**Arabidopsis thaliana At3g52660 (F3C22_60)**

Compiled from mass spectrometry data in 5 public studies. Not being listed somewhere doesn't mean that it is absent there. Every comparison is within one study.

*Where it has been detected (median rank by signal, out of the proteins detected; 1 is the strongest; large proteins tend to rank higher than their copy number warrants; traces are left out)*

  mature pollen	#2600 of 3700 (1 study)
  seed	#3800 of 7800 (1 study)
  seedling	#3900 of 6800 (1 study)
  whole plant	#6300 of 10000 (1 study)

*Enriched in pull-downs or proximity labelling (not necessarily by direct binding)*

  AtGRP7 RNA-bait pull-down vs empty beads [pull-downs with beads from nucleoplasmic protein extract of Arabidopsis thaliana]: 5× (n=4)